== ygdI, Uncharacterized lipoprotein YgdI, Escherichia coli [P65292] ==

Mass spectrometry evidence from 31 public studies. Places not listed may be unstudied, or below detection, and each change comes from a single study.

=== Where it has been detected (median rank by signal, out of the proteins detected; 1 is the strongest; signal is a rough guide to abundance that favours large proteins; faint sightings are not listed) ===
- biofilm | rank 180 of 1800 (1 study)
- cultured cells (Escherichia coli with Escherichia phage hildybeyeler) | rank 850 of 2400 (1 study)
- cultured cells | rank 840 of 2000 (20 studies, middle half 570 to 1200)
- adhered cells | rank 630 of 1000 (1 study)

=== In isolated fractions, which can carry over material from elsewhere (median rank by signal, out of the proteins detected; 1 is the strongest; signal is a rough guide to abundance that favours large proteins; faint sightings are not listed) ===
- cultured cells, outer membrane vesicles | rank 15 of 210 (1 study)
- cultured cells, membranes | rank 72 of 1300 (1 study)
- cultured cells, extracellular vesicles | rank 150 of 750 (1 study)
- cultured cells, insoluble fraction | rank 500 of 1900 (1 study)

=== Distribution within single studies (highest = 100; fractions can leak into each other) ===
- fractions of cultured cells: Tris/Triton X-100-soluble fraction 100

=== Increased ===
- editing-deficient IleRS vs wild-type IleRS, both with clpB deletion and valine added [Escherichia coli K-12 cells]: 1.6× (n=4)
- editing-deficient IleRS vs wild-type IleRS, both with clpB deletion and norvaline added [Escherichia coli K-12 cells]: 2.2× (n=4)
- valine added vs no addition, editing-deficient IleRS with clpB deletion [Escherichia coli K-12 cells]: 1.9× (n=4)
- valine added vs no addition, editing-deficient IleRS [Escherichia coli K-12 cells]: 2.3× (n=4)
- norvaline added vs no addition, editing-deficient IleRS [Escherichia coli K-12 cells]: 2× (n=4)
- combined ettA, uup, yheS and ybiT deletion vs wild type [Escherichia coli BW25113 total proteome]: 1.7× (n=2)
- rpoB H526Y mutant vs wild type [Escherichia coli MG1655 cultures grown to mid-log phase]: 2.7× (n=3)
- early stationary phase vs exponential phase [Escherichia coli K-12 DH5α cells grown in M9LB medium]: 1.6× (n=3)

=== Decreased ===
- CP4-57 prophage deletion vs wild type, mid-log in LB [Escherichia coli BW25113 cultures]: 1.8× (n=3)
- ssrA deletion vs wild type, mid-log in LB [Escherichia coli BW25113 cultures]: 1.7× (n=3)
- CP4-57 prophage deletion vs wild type, both with pMW118 vector [Escherichia coli BW25113 cultures carrying the pMW118 vector]: 1.5× (n=3)
- periplasmic hGH production (DsbA signal peptide) vs empty vector [Escherichia coli W3110 Δrha cells carrying a rhamnose-inducible expression vector, grown in LB]: 3× (n=3)
- periplasmic hGH production (Hbp signal peptide) vs empty vector [Escherichia coli W3110 Δrha cells carrying a rhamnose-inducible expression vector, grown in LB]: quantified only in empty vector (n=3)
- periplasmic hGH production (OmpA signal peptide) vs empty vector [Escherichia coli W3110 Δrha cells carrying a rhamnose-inducible expression vector, grown in LB]: 3.7× (n=3)
- periplasmic hGH production (PhoA signal peptide) vs empty vector [Escherichia coli W3110 Δrha cells carrying a rhamnose-inducible expression vector, grown in LB]: 2.1× (n=3)
- 90 min outgrowth vs stationary phase (0 min) [Escherichia coli K-12 cells growing in LB]: 2.9× (n=2)
- hfq deletion vs wild type [Escherichia coli K-12 MG1655 cells grown in Gutnick minimal medium and nitrogen-starved for 24 h]: 2.6× (n=3)
- lon E240K suppressor vs rnpA49 parent, both at 30 C [Escherichia coli K-12 MG1655 cultures]: 1.7× (n=2)
- 5x rnpA49 amplification vs rnpA49 parent, both at 30 C [Escherichia coli K-12 MG1655 cultures]: 1.8× (n=2)
- glucose plus casamino acids vs glucose only, wild type [Escherichia coli BW25113 cells grown in M9 minimal medium]: 2× (n=3)
- glucose plus casamino acids vs glucose only, argR deletion [Escherichia coli BW25113 cells grown in M9 minimal medium]: 1.7× (n=3)

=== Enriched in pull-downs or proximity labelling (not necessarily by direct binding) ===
- PpiD-SPA pull-down vs control pull-down [anti-FLAG pull-downs of peptidisc-reconstituted membrane proteome from Escherichia coli K-12 cells]: 2× (n=6)

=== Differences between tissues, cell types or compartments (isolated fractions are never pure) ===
- Tris/Triton X-100-soluble fraction vs Tris-soluble fraction [Escherichia coli K-12 MG1655 cells grown in LB to early stationary phase]: quantified only in Triton-soluble (n=3)
- outer membrane vesicles vs parent whole bacteria [Escherichia coli cultured cells]: 49× higher (n=3)